Title: 3,4-Dicaffeoylquinic acid

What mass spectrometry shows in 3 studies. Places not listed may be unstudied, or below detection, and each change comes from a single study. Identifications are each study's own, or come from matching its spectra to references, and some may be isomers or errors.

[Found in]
- plant tissue (Coffea arabica): 1 study
- mixed tissues (Crataegus pinnatifida): 1 study
- plant tissue (Dioscorea bulbifera): 1 study
- jejunum lumen (Homo sapiens): 1 study
- plant tissue (Ilex latifolia): 1 study
- leaf (Ipomoea batatas): 1 study
- plant tissue (Phyllostachys edulis): 1 study
- plant tissue (Prunus persica): 1 study
- several tissues (Solidago canadensis): 1 study
- plant tissue (Stemona japonica): 1 study
- plant tissue (Vachellia farnesiana): 1 study